# Nardilysin convertase (NRDC) in Sus scrofa [A0A287AAA2]

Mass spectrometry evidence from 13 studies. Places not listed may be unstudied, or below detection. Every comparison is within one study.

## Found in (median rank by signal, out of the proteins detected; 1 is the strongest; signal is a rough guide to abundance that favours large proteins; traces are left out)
* pituitary gland  #1200 of 6400 (1 study)
* left ventricle  #1100 of 5000 (1 study)
* left atrium  #1100 of 5200 (1 study)
* right ventricle  #1100 of 5000 (1 study)
* right atrium  #1300 of 5200 (1 study)
* sperm  #960 of 1800 (1 study)
* endometrium  #1600 of 5100 (1 study)
* fermented sausage (Sus scrofa with Lactococcus lactis)  #1100 of 1900 (1 study)
* sperm  #1000 of 1700 (1 study)
* liver  #2500 of 5600 (1 study)
* anterior pituitary cells  #2700 of 6400 (1 study)
* skeletal muscle  #2000 of 3000 (1 study)
* pancreatic ductal organoids  #3400 of 8300 (1 study)
* pancreas  #3400 of 6500 (2 studies, 2100 to 4600)
* lung  #3700 of 6100 (1 study)